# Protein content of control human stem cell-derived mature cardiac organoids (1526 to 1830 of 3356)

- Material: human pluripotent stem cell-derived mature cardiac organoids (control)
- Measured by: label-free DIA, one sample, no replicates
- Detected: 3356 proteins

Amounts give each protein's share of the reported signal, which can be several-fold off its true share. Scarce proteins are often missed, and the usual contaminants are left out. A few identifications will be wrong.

| rank | gene name | accession | share (ppm) |
| --- | --- | --- | --- |
| 1526 | UBQLN1 | Q9UMX0 | 65 |
| 1527 | SLC25A20 | O43772 | 65 |
| 1528 | RDH14 | Q9HBH5 | 65 |
| 1529 | CRKL | P46109 | 64 |
| 1530 | SCAF8 | Q9UPN6 | 64 |
| 1531 | RPS15 | P62841 | 64 |
| 1532 | GJA1 | P17302 | 64 |
| 1533 | GMPS | P49915 | 64 |
| 1534 | CBR4 | Q8N4T8 | 64 |
| 1535 | HARS1 | P12081 | 64 |
| 1536 | SRSF11 | Q05519 | 64 |
| 1537 | ARPC5L | Q9BPX5 | 64 |
| 1538 | CELF1 | Q92879 | 64 |
| 1539 | TARS2 | Q9BW92 | 64 |
| 1540 | RAB35 | Q15286 | 64 |
| 1541 | OCIAD2 | Q56VL3 | 64 |
| 1542 | AP1S2 | P56377 | 64 |
| 1543 | SART3 | Q15020 | 64 |
| 1544 | CAMK2B | Q13554 | 63 |
| 1545 | ERO1A | Q96HE7 | 63 |
| 1546 | KANK2 | Q63ZY3 | 63 |
| 1547 | GPX7 | Q96SL4 | 63 |
| 1548 | MVP | Q14764 | 63 |
| 1549 | EDC4 | Q6P2E9 | 63 |
| 1550 | CLPTM1 | O96005 | 63 |
| 1551 | SLC7A1 | P30825 | 63 |
| 1552 | CSDE1 | O75534 | 63 |
| 1553 | CHD4 | Q14839 | 63 |
| 1554 | SURF4 | O15260 | 63 |
| 1555 | IBA57 | Q5T440 | 63 |
| 1556 | STX12 | Q86Y82 | 63 |
| 1557 | IGF2R | P11717 | 62 |
| 1558 | LUC7L3 | O95232 | 62 |
| 1559 | SEC13 | P55735 | 62 |
| 1560 | GADD45GIP1 | Q8TAE8 | 62 |
| 1561 | MTA2 | O94776 | 62 |
| 1562 | VBP1 | P61758 | 62 |
| 1563 | RBPMS2 | Q6ZRY4 | 62 |
| 1564 | SEC11A | P67812 | 62 |
| 1565 | SMPX | Q9UHP9 | 62 |
| 1566 | PLEKHA7 | Q6IQ23 | 62 |
| 1567 | DKC1 | O60832 | 62 |
| 1568 | PPIG | Q13427 | 62 |
| 1569 | TMCO1 | Q9UM00 | 62 |
| 1570 | TIAL1 | Q01085 | 62 |
| 1571 | NDRG3 | Q9UGV2 | 62 |
| 1572 | NRAP | Q86VF7 | 62 |
| 1573 | PSMB7 | Q99436 | 62 |
| 1574 | MRPL50 | Q8N5N7 | 62 |
| 1575 | PLXNB2 | O15031 | 62 |
| 1576 | ATP6V1B2 | P21281 | 62 |
| 1577 | RBM8A | Q9Y5S9 | 61 |
| 1578 | MRPS30 | Q9NP92 | 61 |
| 1579 | GCN1 | Q92616 | 61 |
| 1580 | SPNS1 | Q9H2V7 | 61 |
| 1581 | MCM7 | P33993 | 61 |
| 1582 | NAT10 | Q9H0A0 | 61 |
| 1583 | BUB3 | O43684 | 61 |
| 1584 | MRPS25 | P82663 | 61 |
| 1585 | GRSF1 | Q12849 | 61 |
| 1586 | MCTS1 | Q9ULC4 | 61 |
| 1587 | SF3A1 | Q15459 | 61 |
| 1588 | GTPBP1 | O00178 | 61 |
| 1589 | EMC4 | Q5J8M3 | 61 |
| 1590 | RBM38 | Q9H0Z9 | 61 |
| 1591 | LNPEP | Q9UIQ6 | 61 |
| 1592 | UGDH | O60701 | 61 |
| 1593 | TBL1XR1 | Q9BZK7 | 61 |
| 1594 | OPA3 | Q9H6K4 | 61 |
| 1595 | TMED4 | Q7Z7H5 | 61 |
| 1596 | LACTB | P83111 | 60 |
| 1597 | TMEM163 | Q8TC26 | 60 |
| 1598 | SAFB2 | Q14151 | 60 |
| 1599 | LEMD2 | Q8NC56 | 60 |
| 1600 | PLBD1 | Q6P4A8 | 60 |
| 1601 | TMEM205 | Q6UW68 | 60 |
| 1602 | FUNDC2 | Q9BWH2 | 60 |
| 1603 | SYNJ2BP | P57105 | 60 |
| 1604 | RPA1 | P27694 | 60 |
| 1605 | IPO7 | O95373 | 60 |
| 1606 | HAGH | Q16775 | 59 |
| 1607 | SLK | Q9H2G2 | 59 |
| 1608 | FXR2 | P51116 | 59 |
| 1609 | HOMER1 | Q86YM7 | 59 |
| 1610 | KARS1 | Q15046 | 59 |
| 1611 | ALG2 | Q9H553 | 59 |
| 1612 | RBFOX2 | O43251 | 59 |
| 1613 | USP9X | Q93008 | 59 |
| 1614 | LAMTOR1 | Q6IAA8 | 59 |
| 1615 | TIA1 | P31483 | 59 |
| 1616 | DCTN4 | Q9UJW0 | 59 |
| 1617 | CDS2 | O95674 | 59 |
| 1618 | LAMTOR3 | Q9UHA4 | 59 |
| 1619 | ABCD3 | P28288 | 59 |
| 1620 | MRPS26 | Q9BYN8 | 59 |
| 1621 | PEX11B | O96011 | 59 |
| 1622 | S100A8 | P05109 | 59 |
| 1623 | DPM1 | O60762 | 59 |
| 1624 | TXLNB | Q8N3L3 | 59 |
| 1625 | GLO1 | Q04760 | 58 |
| 1626 | ALDH5A1 | P51649 | 58 |
| 1627 | SARNP | P82979 | 58 |
| 1628 | SPHKAP | Q2M3C7 | 58 |
| 1629 | HCCS | P53701 | 58 |
| 1630 | RAB9A | P51151 | 58 |
| 1631 | SH3BGRL | O75368 | 58 |
| 1632 | TMED7 | Q9Y3B3 | 58 |
| 1633 | SMARCA4 | P51532 | 58 |
| 1634 | RCC1 | P18754 | 58 |
| 1635 | EIF1 | P41567 | 58 |
| 1636 | ILVBL | A1L0T0 | 58 |
| 1637 | COPS7A | Q9UBW8 | 58 |
| 1638 | DPP7 | Q9UHL4 | 58 |
| 1639 | PNN | Q9H307 | 57 |
| 1640 | PSME2 | Q9UL46 | 57 |
| 1641 | PRPF4 | O43172 | 57 |
| 1642 | MAGT1 | Q9H0U3 | 57 |
| 1643 | VASP | P50552 | 57 |
| 1644 | SMARCB1 | Q12824 | 57 |
| 1645 | DAG1 | Q14118 | 57 |
| 1646 | MRPL23 | Q16540 | 57 |
| 1647 | SCRN1 | Q12765 | 57 |
| 1648 | BLVRA | P53004 | 57 |
| 1649 | TMEM167A | Q8TBQ9 | 57 |
| 1650 | TM9SF3 | Q9HD45 | 57 |
| 1651 | PLOD3 | O60568 | 57 |
| 1652 | FHOD3 | Q2V2M9 | 57 |
| 1653 | MTARC2 | Q969Z3 | 57 |
| 1654 | CHID1 | Q9BWS9 | 56 |
| 1655 | ERLEC1 | Q96DZ1 | 56 |
| 1656 | AFDN | P55196 | 56 |
| 1657 | SEPTIN6 | Q14141 | 56 |
| 1658 | CMAS | Q8NFW8 | 56 |
| 1659 | ISCA2 | Q86U28 | 56 |
| 1660 | DYNLL1 | P63167 | 56 |
| 1661 | WARS1 | P23381 | 56 |
| 1662 | NEK7 | Q8TDX7 | 56 |
| 1663 | AP2A2 | O94973 | 56 |
| 1664 | LGALS3BP | Q08380 | 56 |
| 1665 | TGFB1I1 | O43294 | 56 |
| 1666 | AARS1 | P49588 | 56 |
| 1667 | EIF3M | Q7L2H7 | 56 |
| 1668 | TBRG4 | Q969Z0 | 56 |
| 1669 | AUH | Q13825 | 56 |
| 1670 | CNPY2 | Q9Y2B0 | 55 |
| 1671 | NOP2 | P46087 | 55 |
| 1672 | SERPINB6 | P35237 | 55 |
| 1673 | DDX46 | Q7L014 | 55 |
| 1674 | HDGFL2 | Q7Z4V5 | 55 |
| 1675 | AEBP1 | Q8IUX7 | 55 |
| 1676 | HMGCL | P35914 | 55 |
| 1677 | MARCHF5 | Q9NX47 | 55 |
| 1678 | ATP1A3 | P13637 | 55 |
| 1679 | GNAQ | P50148 | 55 |
| 1680 | EIF2B5 | Q13144 | 55 |
| 1681 | TBC1D4 | O60343 | 55 |
| 1682 | PTGR1 | Q14914 | 55 |
| 1683 | PXDN | Q92626 | 55 |
| 1684 | SCAMP3 | O14828 | 55 |
| 1685 | ELOC | Q15369 | 55 |
| 1686 | PLEKHA5 | Q9HAU0 | 54 |
| 1687 | SRP68 | Q9UHB9 | 54 |
| 1688 | POSTN | Q15063 | 54 |
| 1689 | RAB12 | Q6IQ22 | 54 |
| 1690 | TCERG1 | O14776 | 54 |
| 1691 | GPS1 | Q13098 | 54 |
| 1692 | NMNAT1 | Q9HAN9 | 54 |
| 1693 | STUB1 | Q9UNE7 | 54 |
| 1694 | SMARCA5 | O60264 | 54 |
| 1695 | NCKAP1 | Q9Y2A7 | 54 |
| 1696 | ERGIC1 | Q969X5 | 54 |
| 1697 | EXOG | Q9Y2C4 | 54 |
| 1698 | OTUB1 | Q96FW1 | 54 |
| 1699 | BCS1L | Q9Y276 | 54 |
| 1700 | MAPRE3 | Q9UPY8 | 54 |
| 1701 | TIMM22 | Q9Y584 | 54 |
| 1702 | LSM8 | O95777 | 54 |
| 1703 | DCN | P07585 | 54 |
| 1704 | CSTF2 | P33240 | 54 |
| 1705 | RMND1 | Q9NWS8 | 53 |
| 1706 | FXN | Q16595 | 53 |
| 1707 | IRF2BPL | Q9H1B7 | 53 |
| 1708 | PFDN6 | O15212 | 53 |
| 1709 | SRSF4 | Q08170 | 53 |
| 1710 | S100A11 | P31949 | 53 |
| 1711 | FN3K | Q9H479 | 53 |
| 1712 | PURA | Q00577 | 53 |
| 1713 | BCL2L13 | Q9BXK5 | 53 |
| 1714 | SNX3 | O60493 | 53 |
| 1715 | NPC1 | O15118 | 53 |
| 1716 | EPHB3 | P54753 | 53 |
| 1717 | GORASP2 | Q9H8Y8 | 53 |
| 1718 | SMAD3 | P84022 | 53 |
| 1719 | NME3 | Q13232 | 53 |
| 1720 | GLYR1 | Q49A26 | 53 |
| 1721 | PDPR | Q8NCN5 | 52 |
| 1722 | RFTN1 | Q14699 | 52 |
| 1723 | BMP1 | P13497 | 52 |
| 1724 | AASDHPPT | Q9NRN7 | 52 |
| 1725 | XAB2 | Q9HCS7 | 52 |
| 1726 | NUCB2 | P80303 | 52 |
| 1727 | BLVRB | P30043 | 52 |
| 1728 | GRN | P28799 | 52 |
| 1729 | SCFD1 | Q8WVM8 | 52 |
| 1730 | NUCB1 | Q02818 | 52 |
| 1731 | NENF | Q9UMX5 | 52 |
| 1732 | CHMP4B | Q9H444 | 52 |
| 1733 | HTRA3 | P83110 | 52 |
| 1734 | MYOF | Q9NZM1 | 52 |
| 1735 | MTHFD1L | Q6UB35 | 52 |
| 1736 | CAD | P27708 | 52 |
| 1737 | TCEA3 | O75764 | 52 |
| 1738 | CADM1 | Q9BY67 | 52 |
| 1739 | CAVIN3 | Q969G5 | 52 |
| 1740 | PARVA | Q9NVD7 | 52 |
| 1741 | NIT2 | Q9NQR4 | 52 |
| 1742 | PTN | P21246 | 52 |
| 1743 | TIMM23 | O14925 | 52 |
| 1744 | MAPK1 | P28482 | 52 |
| 1745 | PITRM1 | Q5JRX3 | 52 |
| 1746 | NHP2 | Q9NX24 | 52 |
| 1747 | BPHL | Q86WA6 | 52 |
| 1748 | NUDT9 | Q9BW91 | 52 |
| 1749 | RBP1 | P09455 | 52 |
| 1750 | NUBPL | Q8TB37 | 52 |
| 1751 | NEDD8 | Q15843 | 52 |
| 1752 | JAGN1 | Q8N5M9 | 51 |
| 1753 | TMEM14C | Q9P0S9 | 51 |
| 1754 | EIF4G2 | P78344 | 51 |
| 1755 | PRPF6 | O94906 | 51 |
| 1756 | SNX17 | Q15036 | 51 |
| 1757 | SLC1A5 | Q15758 | 51 |
| 1758 | AP3B1 | O00203 | 51 |
| 1759 | HTRA2 | O43464 | 51 |
| 1760 | ARMCX2 | Q7L311 | 51 |
| 1761 | COX7A2L | O14548 | 51 |
| 1762 | TMED2 | Q15363 | 51 |
| 1763 | VPS4A | Q9UN37 | 51 |
| 1764 | SON | P18583 | 51 |
| 1765 | B2M | P61769 | 51 |
| 1766 | STX7 | O15400 | 51 |
| 1767 | PSMD9 | O00233 | 51 |
| 1768 | PSMD4 | P55036 | 51 |
| 1769 | MRPL2 | Q5T653 | 50 |
| 1770 | GAA | P10253 | 50 |
| 1771 | TRIM72 | Q6ZMU5 | 50 |
| 1772 | DDAH1 | O94760 | 50 |
| 1773 | SLC27A4 | Q6P1M0 | 50 |
| 1774 | PAIP1 | Q9H074 | 50 |
| 1775 | CASP3 | P42574 | 50 |
| 1776 | NUP205 | Q92621 | 50 |
| 1777 | MSH6 | P52701 | 50 |
| 1778 | CTHRC1 | Q96CG8 | 50 |
| 1779 | MAP7D1 | Q3KQU3 | 50 |
| 1780 | UBE2L3 | P68036 | 50 |
| 1781 | GSTM2 | P28161 | 50 |
| 1782 | MRPS12 | O15235 | 49 |
| 1783 | DYNC1LI2 | O43237 | 49 |
| 1784 | RAB8A | P61006 | 49 |
| 1785 | DYNLT1 | P63172 | 49 |
| 1786 | RBBP7 | Q16576 | 49 |
| 1787 | METAP2 | P50579 | 49 |
| 1788 | MRPS18A | Q9NVS2 | 49 |
| 1789 | PSME3 | P61289 | 49 |
| 1790 | RANGAP1 | P46060 | 49 |
| 1791 | DNM3 | Q9UQ16 | 49 |
| 1792 | COL4A6 | Q14031 | 49 |
| 1793 | SPG7 | Q9UQ90 | 49 |
| 1794 | HM13 | Q8TCT9 | 49 |
| 1795 | ILK | Q13418 | 49 |
| 1796 | UCHL1 | P09936 | 49 |
| 1797 | FLNB | O75369 | 49 |
| 1798 | ZNF512 | Q96ME7 | 49 |
| 1799 | CKAP5 | Q14008 | 49 |
| 1800 | NCSTN | Q92542 | 49 |
| 1801 | HEXB | P07686 | 49 |
| 1802 | MRPL22 | Q9NWU5 | 49 |
| 1803 | UBA3 | Q8TBC4 | 49 |
| 1804 | NUDT4B | A0A024RBG1 | 49 |
| 1805 | CNN1 | P51911 | 49 |
| 1806 | FILIP1 | Q7Z7B0 | 49 |
| 1807 | FEN1 | P39748 | 48 |
| 1808 | MRPL1 | Q9BYD6 | 48 |
| 1809 | NOLC1 | Q14978 | 48 |
| 1810 | TIMM8B | Q9Y5J9 | 48 |
| 1811 | PPP2R5A | Q15172 | 48 |
| 1812 | MAT2B | Q9NZL9 | 48 |
| 1813 | IER3IP1 | Q9Y5U9 | 48 |
| 1814 | ZCCHC8 | Q6NZY4 | 48 |
| 1815 | TRMT10C | Q7L0Y3 | 48 |
| 1816 | PRKAA1 | Q13131 | 48 |
| 1817 | SMARCE1 | Q969G3 | 48 |
| 1818 | EXOC2 | Q96KP1 | 48 |
| 1819 | CHP1 | Q99653 | 48 |
| 1820 | RAB13 | P51153 | 48 |
| 1821 | TMX4 | Q9H1E5 | 48 |
| 1822 | DDX42 | Q86XP3 | 48 |
| 1823 | EIF2AK2 | P19525 | 48 |
| 1824 | CNN3 | Q15417 | 48 |
| 1825 | CTNNBL1 | Q8WYA6 | 48 |
| 1826 | NELFCD | Q8IXH7 | 48 |
| 1827 | LSM4 | Q9Y4Z0 | 48 |
| 1828 | MFN1 | Q8IWA4 | 48 |
| 1829 | GLOD4 | Q9HC38 | 48 |
| 1830 | RPL37 | P61927 | 48 |